== Proteins in the denaturant-soluble extracellular matrix fraction of human inner-arm skin (1 to 231 of 695) ==

Inner-arm skin, a site mostly protected from sun exposure, was extracted in sequence. After salt and detergent removed cellular proteins, a strong denaturant solubilised part of the extracellular matrix, and that extract was analysed here. Because whole skin was used, the fraction carries epidermal structural proteins as well as dermal matrix. The donors included both young and older adults.

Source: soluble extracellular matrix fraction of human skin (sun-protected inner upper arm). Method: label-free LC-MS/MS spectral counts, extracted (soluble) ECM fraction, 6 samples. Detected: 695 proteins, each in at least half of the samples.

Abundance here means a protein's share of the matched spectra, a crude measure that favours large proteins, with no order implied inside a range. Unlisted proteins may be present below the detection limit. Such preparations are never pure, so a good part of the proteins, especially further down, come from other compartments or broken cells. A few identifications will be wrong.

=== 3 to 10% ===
COL6A3 – Collagen alpha-3(VI) chain [P12111] [usual location: secreted and extracellular space]
DSP – Desmoplakin [P15924] [usual location: cell junction and desmosome]
KRT1 – Keratin, type II cytoskeletal 1 [P04264] [usual location: cell membrane and cytoplasm]
KRT10 – Keratin, type I cytoskeletal 10 [P13645] [usual location: secreted and extracellular space]
KRT14 – Keratin, type I cytoskeletal 14 [P02533] [usual location: cytoplasm and nucleus]
KRT2 – Keratin, type II cytoskeletal 2 epidermal [P35908] [usual location: cytoplasm]

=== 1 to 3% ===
AHNAK – Neuroblast differentiation-associated protein AHNAK [Q09666] [usual location: nucleus]
COL1A1 – Collagen alpha-1(I) chain [P02452] [usual location: secreted and extracellular space]
COL6A1 – Collagen alpha-1(VI) chain [P12109] [usual location: secreted and extracellular space]
COL6A2 – Collagen alpha-2(VI) chain [P12110] [usual location: secreted and extracellular space]
EPPK1 – Epiplakin [P58107] [usual location: cytoplasm and cytoskeleton]
FBN1 – Fibrillin-1 [P35555] [usual location: secreted and extracellular space]
FLG – Filaggrin [P20930] [usual location: cytoplasmic granule]
HSPG2 – Basement membrane-specific heparan sulfate proteoglycan core protein [P98160] [usual location: secreted and extracellular space]
KRT5 – Keratin, type II cytoskeletal 5 [P13647] [usual location: cytoplasm]
PLEC – Plectin [Q15149] [usual location: cytoplasm and cytoskeleton]
TNXB – Tenascin-X [P22105] [usual location: secreted and extracellular space]
VIM – Vimentin [P08670] [usual location: cytoplasm and cytoskeleton]

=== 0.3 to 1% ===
ACTB – Actin, cytoplasmic 1 [P60709] [usual location: cytoplasm and cytoskeleton]
AHNAK2 – Protein AHNAK2 [Q8IVF2] [usual location: nucleus]
ALB – Albumin [P02768] [usual location: secreted]
BGN – Biglycan [P21810] [usual location: secreted and extracellular space]
CLTC – Clathrin heavy chain 1 [Q00610] [usual location: cytoplasmic vesicle membrane and membrane]
COL12A1 – Collagen alpha-1(XII) chain [Q99715] [usual location: secreted and extracellular space]
COL14A1 – Collagen alpha-1(XIV) chain [Q05707] [usual location: secreted and extracellular space]
COL1A2 – Collagen alpha-2(I) chain [P08123] [usual location: secreted and extracellular space]
COL7A1 – Collagen alpha-1(VII) chain [Q02388] [usual location: secreted and extracellular space]
DCN – Decorin [P07585] [usual location: secreted and extracellular space]
DES – Desmin [P17661] [usual location: cytoplasm and myofibril]
DSC1 – Desmocollin-1 [Q08554] [usual location: cell membrane and cell junction]
DSC3 – Desmocollin-3 [Q14574] [usual location: cell membrane and cell junction]
DSG1 – Desmoglein-1 [Q02413] [usual location: cell membrane and cell junction]
EVPL – Envoplakin [Q92817] [usual location: cell junction and desmosome]
FGA – Fibrinogen alpha chain [P02671] [usual location: secreted]
FGB – Fibrinogen beta chain [P02675] [usual location: secreted]
FGG – Fibrinogen gamma chain [P02679] [usual location: secreted]
FLG2 – Filaggrin-2 [Q5D862] [usual location: cytoplasm and cytoplasmic granule]
FLNA – Filamin-A [P21333] [usual location: cytoplasm and cell cortex]
FN1 – Fibronectin [P02751] [usual location: secreted and extracellular space]
HSPA1A – Heat shock 70 kDa protein 1A [P0DMV8] [usual location: cytoplasm and nucleus]
JUP – Junction plakoglobin [P14923] [usual location: cell junction and adherens junction]
KRT15 – Keratin, type I cytoskeletal 15 [P19012]
KRT77 – Keratin, type II cytoskeletal 1b [Q7Z794]
KRT9 – Keratin, type I cytoskeletal 9 [P35527]
LAMB2 – Laminin subunit beta-2 [P55268] [usual location: secreted and extracellular space]
LAMC1 – Laminin subunit gamma-1 [P11047] [usual location: secreted and extracellular space]
LGALS7 – Galectin-7 [P47929] [usual location: cytoplasm and nucleus]
LMNA – Prelamin-A/C [P02545] [usual location: nucleus and nucleoplasm]
LUM – Lumican [P51884] [usual location: secreted and extracellular space]
MYH11 – Myosin-11 [P35749] [usual location: melanosome]
MYH9 – Myosin-9 [P35579] [usual location: cytoplasm and cytoskeleton]
OGN – Mimecan [P20774] [usual location: secreted and extracellular space]
PKP1 – Plakophilin-1 [Q13835] [usual location: cell junction and desmosome]
POF1B – Protein POF1B [Q8WVV4] [usual location: cell junction and tight junction]
POSTN – Periostin [Q15063] [usual location: Golgi and secreted]
PPL – Periplakin [O60437] [usual location: cell junction and desmosome]
PRELP – Prolargin [P51888] [usual location: secreted and extracellular space]
SBSN – Suprabasin [Q6UWP8] [usual location: secreted]
SPTAN1 – Spectrin alpha chain, non-erythrocytic 1 [Q13813] [usual location: cytoplasm and cytoskeleton]
SPTBN2 – Spectrin beta chain, non-erythrocytic 2 [O15020] [usual location: cytoplasm and cytoskeleton]
TGFBI – Transforming growth factor-beta-induced protein ig-h3 [Q15582] [usual location: secreted and extracellular space]
TRIM29 – Tripartite motif-containing protein 29 [Q14134] [usual location: cytoplasm and lysosome]
TUBB – Tubulin beta chain [P07437] [usual location: cytoplasm and cytoskeleton]

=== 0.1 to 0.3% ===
ABI3BP – Target of Nesh-SH3 [Q7Z7G0] [usual location: secreted]
ACTA2 – Actin, aortic smooth muscle [P62736] [usual location: cytoplasm and cytoskeleton]
ACTN4 – Alpha-actinin-4 [O43707] [usual location: nucleus and cytoplasm]
ANXA2 – Annexin A2 [P07355] [usual location: secreted and extracellular space]
ASPN – Asporin [Q9BXN1] [usual location: secreted and extracellular space]
ATP1A1 – Sodium/potassium-transporting ATPase subunit alpha-1 [P05023] [usual location: cell membrane and basolateral cell membrane]
BLMH – Bleomycin hydrolase [Q13867] [usual location: cytoplasm and cytoplasmic granule]
C3 – Complement C3 [P01024] [usual location: secreted and cell surface]
CAVIN1 – Caveolae-associated protein 1 [Q6NZI2] [usual location: membrane and caveola]
CLU – Clusterin [P10909] [usual location: secreted and cytoplasm]
COL15A1 – Collagen alpha-1(XV) chain [P39059] [usual location: secreted and extracellular space]
COL18A1 – Collagen alpha-1(XVIII) chain [P39060] [usual location: secreted and extracellular space]
COL3A1 – Collagen alpha-1(III) chain [P02461] [usual location: secreted and extracellular space]
COL6A5 – Collagen alpha-5(VI) chain [A8TX70] [usual location: secreted and extracellular space]
COL6A6 – Collagen alpha-6(VI) chain [A6NMZ7] [usual location: secreted and extracellular space]
CTNNA1 – Catenin alpha-1 [P35221] [usual location: cytoplasm and cytoskeleton]
CTNNB1 – Catenin beta-1 [P35222] [usual location: cytoplasm and nucleus]
CTSG – Cathepsin G [P08311] [usual location: cell membrane and cytoplasmic granule]
DPT – Dermatopontin [Q07507] [usual location: secreted and extracellular space]
DST – Dystonin [Q03001] [usual location: cytoplasm and cytoskeleton]
DYNC1H1 – Cytoplasmic dynein 1 heavy chain 1 [Q14204] [usual location: cytoplasm and cytoskeleton]
EEF1A1 – Elongation factor 1-alpha 1 [P68104] [usual location: cytoplasm and nucleus]
EMILIN1 – EMILIN-1 [Q9Y6C2] [usual location: secreted and extracellular space]
FBLN2 – Fibulin-2 [P98095] [usual location: secreted and extracellular space]
FLNB – Filamin-B [O75369] [usual location: cytoplasm and cell cortex]
H4C1 – Histone H4 [P62805] [usual location: nucleus and chromosome]
HBA1 – Hemoglobin subunit alpha [P69905]
HBB – Hemoglobin subunit beta [P68871]
HK1 – Hexokinase-1 [P19367] [usual location: mitochondrion and cytoplasm]
HNRNPM – Heterogeneous nuclear ribonucleoprotein M [P52272] [usual location: nucleus and nucleolus]
HSPA8 – Heat shock cognate 71 kDa protein [P11142] [usual location: cytoplasm and melanosome]
HSPB1 – Heat shock protein beta-1 [P04792] [usual location: cytoplasm and nucleus]
IQGAP1 – Ras GTPase-activating-like protein IQGAP1 [P46940] [usual location: cell membrane and nucleus]
ITGA6 – Integrin alpha-6 [P23229] [usual location: cell membrane]
ITGB4 – Integrin beta-4 [P16144] [usual location: cell membrane and cell junction]
KPRP – Keratinocyte proline-rich protein [Q5T749] [usual location: cytoplasm]
KRT16 – Keratin, type I cytoskeletal 16 [P08779]
KRT17 – Keratin, type I cytoskeletal 17 [Q04695] [usual location: cytoplasm]
KRT19 – Keratin, type I cytoskeletal 19 [P08727]
KRT23 – Keratin, type I cytoskeletal 23 [Q9C075]
KRT6A – Keratin, type II cytoskeletal 6A [P02538]
KRT7 – Keratin, type II cytoskeletal 7 [P08729] [usual location: cytoplasm]
KRT78 – Keratin, type II cytoskeletal 78 [Q8N1N4]
KRT80 – Keratin, type II cytoskeletal 80 [Q6KB66]
LAMA3 – Laminin subunit alpha-3 [Q16787] [usual location: secreted and extracellular space]
LAMA4 – Laminin subunit alpha-4 [Q16363] [usual location: secreted and extracellular space]
LAMA5 – Laminin subunit alpha-5 [O15230] [usual location: secreted and extracellular space]
LGALS1 – Galectin-1 [P09382] [usual location: secreted and extracellular space]
LGALS3 – Galectin-3 [P17931] [usual location: cytoplasm and nucleus]
LMNB1 – Lamin-B1 [P20700] [usual location: nucleus]
LMNB2 – Lamin-B2 [Q03252] [usual location: nucleus]
MFAP4 – Microfibril-associated glycoprotein 4 [P55083] [usual location: secreted and extracellular space]
MYH14 – Myosin-14 [Q7Z406]
NID1 – Nidogen-1 [P14543] [usual location: secreted and extracellular space]
NID2 – Nidogen-2 [Q14112] [usual location: secreted and extracellular space]
NUMA1 – Nuclear mitotic apparatus protein 1 [Q14980] [usual location: nucleus and nucleoplasm]
P0DOX5 – Immunoglobulin gamma-1 heavy chain [usual location: secreted and cell membrane]
PKP3 – Plakophilin-3 [Q9Y446] [usual location: nucleus and cell junction]
RPL4 – Large ribosomal subunit protein uL4 [P36578] [usual location: cytoplasm]
RPN1 – Dolichyl-diphosphooligosaccharide--protein glycosyltransferase subunit 1 [P04843] [usual location: endoplasmic reticulum and melanosome]
RPS3 – Small ribosomal subunit protein uS3 [P23396] [usual location: cytoplasm and nucleus]
SCEL – Sciellin [O95171] [usual location: cytoplasm and membrane]
SERPINH1 – Serpin H1 [P50454] [usual location: endoplasmic reticulum]
SFPQ – Splicing factor, proline- and glutamine-rich [P23246] [usual location: nucleus and cytoplasm]
SLC25A5 – ADP/ATP translocase 2 [P05141] [usual location: mitochondrion and membrane]
SLC4A1 – Band 3 anion transport protein [P02730] [usual location: cell membrane and basolateral cell membrane]
SPTA1 – Spectrin alpha chain, erythrocytic 1 [P02549] [usual location: cytoplasm and cytoskeleton]
SPTB – Spectrin beta chain, erythrocytic [P11277] [usual location: cytoplasm and cytoskeleton]
SPTBN1 – Spectrin beta chain, non-erythrocytic 1 [Q01082] [usual location: cytoplasm and cytoskeleton]
TLN1 – Talin-1 [Q9Y490] [usual location: cell projection and ruffle membrane]
TMEM43 – Transmembrane protein 43 [Q9BTV4] [usual location: endoplasmic reticulum and nucleus]
TUBA1B – Tubulin alpha-1B chain [P68363] [usual location: cytoplasm and cytoskeleton]
UQCRC1 – Cytochrome b-c1 complex subunit 1, mitochondrial [P31930] [usual location: mitochondrion]
VCL – Vinculin [P18206] [usual location: cell membrane and cell junction]
VDAC1 – Non-selective voltage-gated ion channel VDAC1 [P21796] [usual location: mitochondrion and cell membrane]
VDAC2 – Non-selective voltage-gated ion channel VDAC2 [P45880] [usual location: mitochondrion and membrane]
VTN – Vitronectin [P04004] [usual location: secreted and extracellular space]
VWF – von Willebrand factor [P04275] [usual location: secreted and extracellular space]

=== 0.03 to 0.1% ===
A2M – Alpha-2-macroglobulin [P01023] [usual location: secreted]
AMBP – Protein AMBP [P02760] [usual location: secreted and endoplasmic reticulum]
ANXA1 – Annexin A1 [P04083] [usual location: nucleus and cytoplasm]
ANXA11 – Annexin A11 [P50995] [usual location: cytoplasm and melanosome]
ANXA7 – Annexin A7 [P20073]
APCS – Serum amyloid P-component [P02743] [usual location: secreted]
APOA1 – Apolipoprotein A-I [P02647] [usual location: secreted]
APOB – Apolipoprotein B-100 [P04114] [usual location: cytoplasm and secreted]
ASPRV1 – Retroviral-like aspartic protease 1 [Q53RT3] [usual location: membrane]
ATP2B4 – Plasma membrane calcium-transporting ATPase 4 [P23634] [usual location: cell membrane and cell projection]
ATP5F1B – ATP synthase F(1) complex subunit beta, mitochondrial [P06576] [usual location: mitochondrion]
C4A – Complement C4-A [P0C0L4] [usual location: secreted and synapse]
CAPN1 – Calpain-1 catalytic subunit [P07384] [usual location: cytoplasm and cell membrane]
CASP14 – Caspase-14 [P31944] [usual location: cytoplasm and nucleus]
CAT – Catalase [P04040] [usual location: peroxisome]
CAV1 – Caveolin-1 [Q03135] [usual location: Golgi and cell membrane]
CAVIN3 – Caveolae-associated protein 3 [Q969G5] [usual location: cytoplasm and membrane]
CDSN – Corneodesmosin [Q15517] [usual location: secreted]
COL17A1 – Collagen alpha-1(XVII) chain [Q9UMD9] [usual location: cell junction and hemidesmosome]
COL4A2 – Collagen alpha-2(IV) chain [P08572] [usual location: secreted and extracellular space]
COL5A2 – Collagen alpha-2(V) chain [P05997] [usual location: secreted and extracellular space]
CTNND1 – Catenin delta-1 [O60716] [usual location: cell junction and adherens junction]
DDOST – Dolichyl-diphosphooligosaccharide--protein glycosyltransferase 48 kDa subunit [P39656] [usual location: endoplasmic reticulum]
DSG3 – Desmoglein-3 [P32926] [usual location: cell membrane and cell junction]
EFEMP1 – EGF-containing fibulin-like extracellular matrix protein 1 [Q12805] [usual location: secreted and extracellular space]
EMD – Emerin [P50402] [usual location: nucleus]
F13A1 – Coagulation factor XIII A chain [P00488] [usual location: cytoplasm and secreted]
FAM83H – Protein FAM83H [Q6ZRV2] [usual location: cytoplasm and cytoskeleton]
FBLN5 – Fibulin-5 [Q9UBX5] [usual location: secreted and extracellular space]
GAPDH – Glyceraldehyde-3-phosphate dehydrogenase [P04406] [usual location: cytoplasm and cytosol]
GSDMA – Gasdermin-A [Q96QA5] [usual location: cytoplasm and perinuclear region]
GSN – Gelsolin [P06396] [usual location: cytoplasm and cytoskeleton]
H3C1 – Histone H3.1 [P68431] [usual location: nucleus and chromosome]
HAL – Histidine ammonia-lyase [P42357]
HNRNPH1 – Heterogeneous nuclear ribonucleoprotein H [P31943] [usual location: nucleus and nucleoplasm]
HNRNPK – Heterogeneous nuclear ribonucleoprotein K [P61978] [usual location: cytoplasm and nucleus]
HNRNPU – Heterogeneous nuclear ribonucleoprotein U [Q00839] [usual location: nucleus and chromosome]
HNRNPUL2 – Heterogeneous nuclear ribonucleoprotein U-like protein 2 [Q1KMD3] [usual location: nucleus]
HRG – Histidine-rich glycoprotein [P04196] [usual location: secreted]
HSPA5 – Endoplasmic reticulum chaperone BiP [P11021] [usual location: endoplasmic reticulum and melanosome]
IGHA1 – Immunoglobulin heavy constant alpha 1 [P01876] [usual location: secreted and cell membrane]
IGHM – Immunoglobulin heavy constant mu [P01871] [usual location: secreted and cell membrane]
IMMT – MICOS complex subunit MIC60 [Q16891] [usual location: mitochondrion]
KRT33A – Keratin, type I cuticular Ha3-I [O76009]
KRT79 – Keratin, type II cytoskeletal 79 [Q5XKE5]
KRT8 – Keratin, type II cytoskeletal 8 [P05787] [usual location: cytoplasm and nucleus]
KRT85 – Keratin, type II cuticular Hb5 [P78386]
LAMB3 – Laminin subunit beta-3 [Q13751] [usual location: secreted and extracellular space]
LAMC2 – Laminin subunit gamma-2 [Q13753] [usual location: secreted and extracellular space]
LDHA – L-lactate dehydrogenase A chain [P00338] [usual location: cytoplasm]
MFAP5 – Microfibrillar-associated protein 5 [Q13361] [usual location: secreted and extracellular space]
MYL12A – Myosin regulatory light chain 12A [P19105]
MYL6 – Myosin light polypeptide 6 [P60660]
MYO1C – Unconventional myosin-Ic [O00159] [usual location: cytoplasm and nucleus]
MYOF – Myoferlin [Q9NZM1] [usual location: cell membrane and nucleus]
NCBP2AS2 – Protein NCBP2AS2 [Q69YL0]
NCCRP1 – F-box only protein 50 [Q6ZVX7] [usual location: cytoplasm]
NDUFS1 – NADH-ubiquinone oxidoreductase 75 kDa subunit, mitochondrial [P28331] [usual location: mitochondrion]
OLFML1 – Olfactomedin-like protein 1 [Q6UWY5] [usual location: secreted]
P0DOX7 – Immunoglobulin kappa light chain [usual location: secreted and cell membrane]
PHB2 – Prohibitin-2 [Q99623] [usual location: mitochondrion and cytoplasm]
PKM – Pyruvate kinase PKM [P14618] [usual location: cytoplasm and nucleus]
PPIA – Peptidyl-prolyl cis-trans isomerase A [P62937] [usual location: cytoplasm and secreted]
RPL15 – Large ribosomal subunit protein eL15 [P61313] [usual location: cytoplasm]
RPL17 – Large ribosomal subunit protein uL22 [P18621] [usual location: cytoplasm]
RPL18A – Large ribosomal subunit protein eL20 [Q02543] [usual location: cytoplasm]
RPL3 – Large ribosomal subunit protein uL3 [P39023] [usual location: nucleus and nucleolus]
RPL6 – Large ribosomal subunit protein eL6 [Q02878] [usual location: cytoplasm and cytosol]
RPL7A – Large ribosomal subunit protein eL8 [P62424] [usual location: cytoplasm]
RPL8 – Large ribosomal subunit protein uL2 [P62917] [usual location: cytoplasm]
RPN2 – Dolichyl-diphosphooligosaccharide--protein glycosyltransferase subunit 2 [P04844] [usual location: endoplasmic reticulum]
RPS11 – Small ribosomal subunit protein uS17 [P62280] [usual location: cytoplasm and nucleus]
RPS2 – Small ribosomal subunit protein uS5 [P15880] [usual location: cytoplasm and nucleus]
RPS9 – Small ribosomal subunit protein uS4 [P46781] [usual location: cytoplasm and nucleus]
SERPINA1 – Alpha-1-antitrypsin [P01009] [usual location: secreted and endoplasmic reticulum]
SERPINB12 – Serpin B12 [Q96P63] [usual location: cytoplasm]
SLC25A11 – Mitochondrial 2-oxoglutarate/malate carrier protein [Q02978] [usual location: mitochondrion]
SLC25A3 – Solute carrier family 25 member 3 [Q00325] [usual location: mitochondrion]
SUN1 – SUN domain-containing protein 1 [O94901] [usual location: nucleus]
SUN2 – SUN domain-containing protein 2 [Q9UH99] [usual location: nucleus and endosome membrane]
TACSTD2 – Tumor-associated calcium signal transducer 2 [P09758] [usual location: membrane]
TECR – Very-long-chain enoyl-CoA reductase [Q9NZ01] [usual location: endoplasmic reticulum]
TF – Serotransferrin [P02787] [usual location: secreted]
TGM3 – Protein-glutamine gamma-glutamyltransferase E [Q08188] [usual location: cytoplasm]
TINAGL1 – Tubulointerstitial nephritis antigen-like [Q9GZM7] [usual location: secreted]
TMPO – Lamina-associated polypeptide 2, isoforms beta/gamma [P42167] [usual location: nucleus and cytoplasm]
TPR – Nucleoprotein TPR [P12270] [usual location: nucleus and nuclear pore complex]
UQCRC2 – Cytochrome b-c1 complex subunit 2, mitochondrial [P22695] [usual location: mitochondrion]
VCAN – Versican core protein [P13611] [usual location: secreted and extracellular space]
VCP – Transitional endoplasmic reticulum ATPase [P55072] [usual location: cytoplasm and cytosol]

Epidermal keratins (keratins 1, 2, 5, 10 and 14) and desmosome and cornified-envelope proteins such as desmoplakin, plakoglobin, envoplakin, periplakin and filaggrin are prominent, because these insoluble structures resist the earlier salt extraction. Dermal matrix proteins follow closely, including collagen VI, I, VII, XII and XIV chains, tenascin-X, fibrillin-1, perlecan and small proteoglycans such as decorin, biglycan and mimecan. Fibrinogen chains and albumin point to some residual blood-derived protein.